== SYNRG – Synergin gamma in Homo sapiens (entries 1 to 259 of 518) ==

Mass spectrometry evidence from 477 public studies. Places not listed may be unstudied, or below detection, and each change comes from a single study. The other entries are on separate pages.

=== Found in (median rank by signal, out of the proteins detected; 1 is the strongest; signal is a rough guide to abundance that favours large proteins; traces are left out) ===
* RC-K8 cells	rank 600 of 7800 (1 study)
* Burkitt lymphoma tumor	rank 750 of 4900 (1 study)
* JJN-3 cells	rank 1100 of 8400 (1 study)
* iPSC-derived neural cells	rank 1200 of 8300 (1 study)
* OCI-Ly1 cells	rank 1200 of 7900 (1 study)
* HT-29 cells	rank 1300 of 9100 (3 studies, 1100 to 4100)
* iPSC-derived neuronal cells	rank 1300 of 7600 (1 study)
* testis	rank 1200 of 5700 (1 study)
* NCI-H929 cells	rank 1500 of 8500 (1 study)
* skeletal muscle fibers	rank 850 of 2400 (5 studies, 120 to 1600)
* kidney tubulointerstitium	rank 1400 of 6800 (1 study)
* A549 cells (Homo sapiens with Simian adenovirus Y25 with Severe acute respiratory syndrome coronavirus 2)	rank 1400 of 6400 (1 study)
* motor cortex	rank 1100 of 3000 (1 study)
* NALM-6 cells	rank 1800 of 8100 (1 study)
* metastatic pancreatic ductal adenocarcinoma tumor	rank 1700 of 7000 (1 study)
* BT-20 cells	rank 1800 of 8100 (1 study)
* HFFF2 cells (Homo sapiens with Human betaherpesvirus 5)	rank 1700 of 6800 (1 study)
* MCF7 and T47D cells	rank 1800 of 7400 (1 study)
* iPSC-derived retinal pigment epithelium	rank 1900 of 7600 (1 study)
* Hs 578T cells	rank 1600 of 5500 (1 study)
* HFFF-TERT fibroblasts (Homo sapiens with Human betaherpesvirus 5)	rank 1800 of 7000 (2 studies, 1600 to 2100)
* PSN1 cells	rank 2100 of 8900 (1 study)
* renal proximal tubular epithelial cells	rank 2000 of 7500 (1 study)
* A549-hACE2 cells	rank 1900 of 6700 (1 study)
* A549-hACE2 cells (Homo sapiens with Severe acute respiratory syndrome coronavirus 2)	rank 1900 of 6700 (1 study)
* renal proximal tubular epithelial cells (Homo sapiens with BK polyomavirus)	rank 2000 of 7500 (1 study)
* blood platelets	rank 1500 of 4100 (1 study)
* KBM-7 cells	rank 2100 of 7500 (1 study)
* peripheral blood mononuclear cells	rank 1900 of 6100 (4 studies, 1500 to 3700)
* K029A cells	rank 2000 of 6600 (1 study)
* OVCAR-8 cells	rank 2000 of 6600 (1 study)
* bone marrow plasma cells	rank 1700 of 4400 (2 studies, 1400 to 1900)
* A375R cells	rank 1900 of 5600 (1 study)
* ovarian clear cell carcinoma cells	rank 2000 of 6100 (1 study)
* kidney tubular epithelial cells	rank 2500 of 9200 (1 study)
* Kasumi-1 cells	rank 1700 of 4200 (1 study)
* embryoid bodies	rank 2200 of 7200 (1 study)
* mesangial cells	rank 2200 of 6800 (1 study)
* T-ALL cells	rank 2300 of 7500 (1 study)
* pleura	rank 2000 of 5500 (1 study)
* tumor	rank 2100 of 6200 (1 study)
* urothelial cells	rank 2400 of 7500 (1 study)
* HFFF2 cells	rank 2300 of 6700 (1 study)
* skin-derived mast cells	rank 1800 of 4100 (1 study)
* KMS-34 cells	rank 1900 of 4700 (1 study)
* LS180 cells	rank 2900 of 11000 (1 study)
* mammary xenograft tumor (Homo sapiens with Mus musculus)	rank 2600 of 8100 (1 study)
* urothelial cells (Homo sapiens with BK polyomavirus)	rank 2500 of 7500 (1 study)
* HaCaT cells (Homo sapiens with Human alphaherpesvirus 1)	rank 2200 of 5800 (1 study)
* induced neurons	rank 2600 of 7600 (3 studies, 1500 to 4200)
* BT-474 cells	rank 2300 of 6100 (3 studies, 1100 to 3100)
* intestinal organoid monolayers (Homo sapiens with microbial community)	rank 2400 of 6300 (1 study)
* kidney	rank 2100 of 4800 (2 studies, 1500 to 2800)
* lymphoma cell lines	rank 2900 of 9100 (1 study)
* VCaP cells	rank 2400 of 6300 (2 studies, 1800 to 3100)
* TIG-3 cells	rank 2500 of 6700 (1 study)
* GP2d cells	rank 2400 of 6200 (1 study)
* MAST109 cells	rank 2900 of 8700 (1 study)
* 1321N1 cells	rank 3200 of 11000 (1 study)
* A549 cells (Homo sapiens with Influenza A virus)	rank 2900 of 8800 (2 studies, 2500 to 3400)
* prefrontal cortex	rank 2900 of 8500 (1 study)
* fibroblasts (Homo sapiens with human cytomegalovirus)	rank 2600 of 6600 (1 study)
* U2OS cells	rank 2700 of 7400 (9 studies, middle half 2600 to 3100)
* MM.1S cells	rank 2500 of 6400 (6 studies, 1400 to 3500)
* giant cell tumor of bone cells	rank 2700 of 7000 (1 study)
* T47D cells	rank 2400 of 5800 (2 studies, 2000 to 2900)
* A549 cells (Homo sapiens with Severe acute respiratory syndrome coronavirus 2)	rank 2500 of 6000 (2 studies, 2400 to 2600)
* foreskin fibroblasts	rank 2800 of 7200 (1 study)
* TT cells	rank 2900 of 8100 (1 study)
* platelets	rank 1900 of 3300 (2 studies, 1800 to 1900)
* SNU-C5 cells	rank 2900 of 8000 (1 study)
* SNU-C5 cells (Homo sapiens with Escherichia coli)	rank 3100 of 9100 (1 study)
* white matter	rank 2700 of 6900 (1 study)
* SW620 cells	rank 2900 of 7900 (1 study)
* LS1034 cells	rank 2900 of 7900 (1 study)
* luminal progenitor cells	rank 2500 of 5800 (1 study)
* cortical organoids	rank 2500 of 5400 (2 studies, 2300 to 2600)
* SW1990 cells	rank 2800 of 7000 (1 study)
* Mast97 cells	rank 3100 of 8700 (1 study)
* memory T cells	rank 2500 of 5500 (1 study)
* RKO cells	rank 2900 of 7100 (4 studies, 1900 to 3600)
* THP-1 macrophages (Homo sapiens with Vaccinia virus)	rank 2900 of 7200 (1 study)
* iPSC-derived cortical neurons	rank 2300 of 4600 (1 study)
* iPSC-derived dopaminergic neurons	rank 3200 of 8800 (1 study)
* Caco-2 cells (Homo sapiens with Severe acute respiratory syndrome coronavirus 2)	rank 2500 of 5200 (3 studies, 1900 to 3600)
* tonsil	rank 2400 of 5000 (1 study)
* Huh7 cells (Homo sapiens with MERS coronavirus)	rank 2800 of 6900 (1 study)
* embryonic stem cells	rank 3300 of 9000 (3 studies, 1700 to 3500)
* MDA-MB-468 cells	rank 3200 of 8800 (2 studies, 3100 to 3300)
* pluripotent stem cell-derived neurons	rank 2200 of 4100 (1 study)
* SEM cells	rank 3100 of 8100 (1 study)
* mesenchymal stem cells	rank 2900 of 6900 (2 studies, 2600 to 3200)
* SK-MEL-28 cells	rank 3700 of 11000 (1 study)
* MOLT-4 cells	rank 2800 of 6100 (1 study)
* soleus muscle	rank 2700 of 5800 (1 study)
* NCI-H2030 cells	rank 2500 of 5000 (1 study)
* glioblastoma cells	rank 3300 of 8700 (2 studies, 2800 to 3800)
* SNU-423 cells	rank 2900 of 6600 (1 study)
* DKFZ-BT66 cells	rank 2700 of 5700 (1 study)
* CD34+ hematopoietic stem/progenitor cells	rank 3000 of 7000 (1 study)
* pancreatic neuroendocrine neoplasm	rank 3000 of 7000 (1 study)
* SD-1 cells	rank 2700 of 5700 (1 study)
* U937 cells	rank 2900 of 6400 (3 studies, 1500 to 3500)
* A-498 cells	rank 3100 of 7400 (1 study)
* Calu-3 cells (Homo sapiens with Severe acute respiratory syndrome coronavirus 2)	rank 3100 of 7400 (3 studies, 1500 to 3600)
* HMC3 cells	rank 3300 of 8200 (1 study)
* A549-ACE2 cells	rank 2600 of 5300 (2 studies, 2400 to 2900)
* MDA-MB-231 cells	rank 2900 of 6400 (11 studies, middle half 2300 to 3700)
* Hep3B2.1-7 cells	rank 2900 of 6600 (1 study)
* chronic lymphocytic leukemia cells	rank 2300 of 4000 (2 studies, 1900 to 2700)
* Ramos cells	rank 3000 of 6600 (3 studies, 2400 to 3400)
* cerebral cortex	rank 2900 of 6200 (2 studies, 2100 to 3600)
* bone marrow mesenchymal stem cells	rank 3100 of 7100 (1 study)
* LP-1 cells	rank 3300 of 8100 (1 study)
* SH-SY5Y cells	rank 3400 of 8400 (9 studies, middle half 3200 to 3900)
* AsPC-1 cells	rank 3000 of 6700 (1 study)
* AML cells	rank 2800 of 5700 (1 study)
* MRC-5 cells (Homo sapiens with Simian adenovirus Y25 with Severe acute respiratory syndrome coronavirus 2)	rank 2900 of 5900 (1 study)
* osteosarcoma cells	rank 3200 of 7100 (1 study)
* MRC-5 cells	rank 2900 of 5900 (1 study)
* iPSC-derived astrocytes (Homo sapiens with JC polyomavirus)	rank 3300 of 7600 (1 study)
* dermal microvascular endothelial cells	rank 3100 of 6700 (2 studies, 2600 to 3500)
* A549-ACE2 cells (Homo sapiens with Severe acute respiratory syndrome coronavirus 2)	rank 2800 of 5500 (2 studies, 2300 to 3300)
* KCNR cells	rank 3500 of 8700 (1 study)
* medulloblastoma tumor	rank 3400 of 8300 (1 study)
* A549 cells	rank 3200 of 7300 (18 studies, middle half 2300 to 4200)
* naive T cells	rank 2800 of 5400 (1 study)
* iPSC-derived neurons	rank 3100 of 6800 (4 studies, 1300 to 3500)
* colon goblet cells	rank 3100 of 6800 (1 study)
* SUM159PT cells	rank 3200 of 6800 (2 studies, 3000 to 3400)
* hESC-derived organoids	rank 3200 of 7200 (1 study)
* ovarian tumor	rank 3500 of 8100 (2 studies, 2100 to 4800)
* T cells	rank 2800 of 5300 (2 studies, 2300 to 3300)
* cancer cell lines	rank 3200 of 6900 (2 studies, 2900 to 3500)
* cultured breast cell line	rank 3200 of 6900 (1 study)
* RERF-LC-KJ cells	rank 2200 of 3300 (1 study)
* monocytes	rank 2400 of 3900 (1 study)
* SW480 cells	rank 3500 of 7900 (5 studies, 2700 to 4200)
* DKFZ-BT40 cells	rank 3000 of 5600 (1 study)
* A375 cells	rank 3300 of 6800 (7 studies, 2000 to 5200)
* D283 Med cells	rank 3900 of 9600 (1 study)
* medulloblastoma	rank 3500 of 7700 (2 studies, 3400 to 3600)
* hTERT RPE-1 cells	rank 3500 of 7800 (2 studies, 2400 to 4600)
* BT-549 cells	rank 3300 of 7000 (3 studies, 2800 to 3800)
* colon organoids	rank 2900 of 5400 (2 studies, 2200 to 3600)
* THP-1 cells	rank 3100 of 6200 (6 studies, 2200 to 3800)
* H441 cells	rank 3500 of 7700 (2 studies, 3000 to 4100)
* LM2 cells	rank 3500 of 7400 (1 study)
* NB1 cells	rank 3700 of 8300 (2 studies, 2700 to 4600)
* Huh7 cells (Homo sapiens with SARS coronavirus)	rank 3200 of 6500 (1 study)
* induced pluripotent stem cells	rank 3600 of 8000 (5 studies, 2600 to 5000)
* fibroblasts (Homo sapiens with Human betaherpesvirus 5)	rank 3400 of 6900 (1 study)
* Calu-3 cells	rank 3500 of 7400 (2 studies, 3100 to 3900)
* 22Rv1 cells	rank 3200 of 6300 (4 studies, 2000 to 4500)
* Caco-2 cells	rank 3400 of 6800 (3 studies, 3100 to 3600)
* HL-60 cells	rank 3100 of 5600 (2 studies, 2500 to 3600)
* bronchial epithelial cells	rank 3000 of 5500 (1 study)
* LX-2 cells	rank 3500 of 7300 (2 studies, 3500 to 3600)
* HFFF-TERT fibroblasts (Homo sapiens with human cytomegalovirus)	rank 3100 of 5800 (1 study)
* neural stem cells	rank 3800 of 8400 (2 studies, 3100 to 4500)
* neurons	rank 3100 of 5800 (1 study)
* MEL202 R625G-DEG cells	rank 3700 of 7900 (1 study)
* nasal mucosa	rank 2600 of 4000 (1 study)
* HPAC cells	rank 3200 of 6100 (1 study)
* KM12 cells	rank 3400 of 6700 (1 study)
* SK-N-BE(2)-C cells	rank 2800 of 4700 (1 study)
* cerebral organoids	rank 3500 of 7200 (4 studies, 2700 to 3900)
* retinal pigment epithelium	rank 3500 of 7100 (1 study)
* osteoblasts	rank 3500 of 7100 (1 study)
* glioma stem cells	rank 3900 of 8500 (2 studies, 3800 to 4000)
* fibroblasts (Homo sapiens with Murine respirovirus)	rank 3600 of 7300 (1 study)
* HCT116 cells	rank 3600 of 7200 (13 studies, middle half 2900 to 4100)
* LNCaP AI cells	rank 3500 of 6700 (1 study)
* aortic endothelial cells	rank 3300 of 6100 (2 studies, 2100 to 4500)
* KM12L4a cells	rank 3200 of 5600 (1 study)
* KG-1a cells	rank 3300 of 6000 (1 study)
* fibroblasts	rank 3700 of 7300 (3 studies, 3700 to 5100)
* HaCaT cells	rank 3900 of 8400 (3 studies, 2200 to 5000)
* THP-1 macrophages	rank 3200 of 5500 (3 studies, 2500 to 3300)
* MOLM-13 cells	rank 3800 of 7600 (2 studies, 3700 to 3900)
* hippocampal graft (Homo sapiens with Mus musculus)	rank 3800 of 7600 (1 study)
* Panc 10.05 cells	rank 3200 of 5500 (1 study)
* MIA PaCa-2 cells	rank 3600 of 6900 (4 studies, 2600 to 5700)
* DLD-1 cells	rank 4100 of 8900 (3 studies, 3100 to 5400)
* A2780 cells	rank 3700 of 7300 (1 study)
* GAMG cells	rank 3600 of 7000 (2 studies, 3400 to 3900)
* exocrine pancreas	rank 3600 of 6700 (1 study)
* pelvis bone marrow	rank 3300 of 5500 (1 study)
* COR-L24 cells	rank 4100 of 8500 (1 study)
* Mono-Mac-6 cells	rank 3400 of 6000 (1 study)
* HEK293 cells	rank 3700 of 7100 (19 studies, middle half 3300 to 4400)
* pancreatic tumor	rank 4000 of 8200 (2 studies, 3700 to 4300)
* CD4+CCR6+ T cells	rank 3100 of 5000 (1 study)
* SKM-1 cells	rank 3400 of 6000 (1 study)
* lung	rank 4400 of 9800 (2 studies, 3900 to 4900)
* double-positive cells	rank 3400 of 5800 (1 study)
* HT-1080 cells	rank 4100 of 8500 (2 studies, 3400 to 4800)
* colorectal tumor	rank 4000 of 8000 (2 studies, 2800 to 5200)
* gastric cancer cell lines	rank 3800 of 7500 (1 study)
* vertebra bone marrow	rank 3300 of 5400 (1 study)
* HCCLM3 cells	rank 3400 of 5800 (1 study)
* MCF7 cells	rank 3800 of 7200 (9 studies, middle half 3000 to 4600)
* WM239A cells	rank 3800 of 7200 (1 study)
* pancreatic islets	rank 3100 of 4700 (3 studies, 2000 to 3500)
* lung endothelial cells	rank 4100 of 8500 (1 study)
* hippocampus	rank 2900 of 4100 (2 studies)
* MM6 cells	rank 3500 of 5900 (1 study)
* GSC456 glioblastoma stem cells	rank 3800 of 7000 (1 study)
* U1 cells (Homo sapiens with Human immunodeficiency virus 1)	rank 3600 of 6400 (1 study)
* esophagus	rank 3500 of 6000 (1 study)
* K562 cells	rank 3800 of 7000 (12 studies, middle half 2900 to 4600)
* telencephalic organoids	rank 3500 of 5900 (1 study)
* right atrium	rank 3300 of 5200 (2 studies, 2900 to 3700)
* 1BR3-hTERT cells	rank 3900 of 7400 (1 study)
* SET-2 cells	rank 3500 of 5900 (1 study)
* EOL-1 cells	rank 3500 of 5900 (1 study)
* MV4-11 cells	rank 3900 of 7000 (4 studies, 3600 to 4900)
* OPM-2 cells	rank 4200 of 8100 (1 study)
* transplanted colon organoids	rank 3800 of 6700 (1 study)
* iPSC-derived microglia	rank 3700 of 6500 (1 study)
* SK-N-BE(2) cells	rank 3600 of 6000 (1 study)
* kidney endothelial cells	rank 4300 of 8500 (1 study)
* OCI-AML2 cells	rank 3600 of 6100 (1 study)
* colon	rank 3200 of 4800 (1 study)
* neural progenitor cells	rank 4000 of 7300 (3 studies, 3900 to 4400)
* liver	rank 4100 of 7500 (2 studies, 4000 to 4100)
* pericytes (Homo sapiens with Severe acute respiratory syndrome coronavirus 2)	rank 3800 of 6500 (1 study)
* brain	rank 3700 of 6300 (1 study)
* A549-ACE2 cells (Homo sapiens with Severe acute respiratory syndrome-related coronavirus)	rank 3300 of 4800 (1 study)
* bronchial epithelial cells (Homo sapiens with Severe acute respiratory syndrome coronavirus 2)	rank 3400 of 5400 (1 study)
* SIG-M5 cells	rank 3600 of 5800 (1 study)
* OCI-AML5 cells	rank 3600 of 5900 (1 study)
* UT-7 cells	rank 3600 of 5900 (1 study)
* HAP1 cells	rank 4000 of 7200 (8 studies, middle half 3800 to 4500)
* TEX cells	rank 3900 of 6800 (1 study)
* Huh7 cells	rank 4200 of 7900 (6 studies, 2700 to 5000)
* pancreatic cancer cells	rank 4000 of 7000 (2 studies, 3900 to 4100)
* sperm	rank 3900 of 6800 (2 studies, 3000 to 4900)
* Flp-In T-REx 293 cells	rank 4300 of 8300 (1 study)
* pericytes (Homo sapiens with Human immunodeficiency virus 1 with Severe acute respiratory syndrome coronavirus 2)	rank 3800 of 6500 (1 study)
* brain microvascular endothelial cells	rank 3800 of 6300 (2 studies, 2900 to 4700)
* SKOV3-IP1 cells	rank 3800 of 6300 (1 study)
* MFM223 and MDA-MB-231 cells	rank 4000 of 6900 (1 study)
* Jurkat cells	rank 3800 of 6500 (11 studies, middle half 2400 to 4000)
* pancreas	rank 3800 of 6200 (1 study)
* HepG2 cells	rank 4300 of 8000 (10 studies, middle half 3900 to 4900)
* substantia nigra	rank 3400 of 5000 (2 studies, 3200 to 3700)
* ARPE-19 cells	rank 4400 of 8300 (1 study)
* PL-21 cells	rank 3700 of 5700 (1 study)
* Merkel cell carcinoma xenograft tumor (Homo sapiens with Mus musculus)	rank 5000 of 11000 (1 study)
* myocardium	rank 3800 of 6000 (1 study)
* NB4 cells	rank 3700 of 6000 (1 study)
* OCI-AML3 cells	rank 3800 of 6000 (1 study)
* valve interstitial cells	rank 4200 of 7600 (1 study)
* organotypic epidermis	rank 4000 of 6700 (1 study)
* brain endothelial cells	rank 4500 of 8500 (1 study)
* ME-1 cells	rank 3700 of 5800 (1 study)
* cardiac endothelial cells	rank 4500 of 8400 (1 study)
* colorectal cancer organoids	rank 3900 of 6300 (2 studies, 3600 to 4200)